Title: Oryza sativa Os07g0252000 (Probable cytosolic iron-sulfur protein assembly protein CIAO1 homolog)

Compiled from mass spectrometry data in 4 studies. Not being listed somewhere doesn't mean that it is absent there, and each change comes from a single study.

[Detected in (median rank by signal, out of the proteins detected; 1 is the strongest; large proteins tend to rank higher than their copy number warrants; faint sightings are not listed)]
shoot (Oryza sativa with Rhizoctonia solani) — #2300 of 4300 (1 study)
shoot — #2400 of 4300 (1 study)
leaf — #3900 of 7800 (3 studies, 3800 to 6200)

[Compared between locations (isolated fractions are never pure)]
seed vs leaf — Oryza sativa — 1.7× lower (n=3)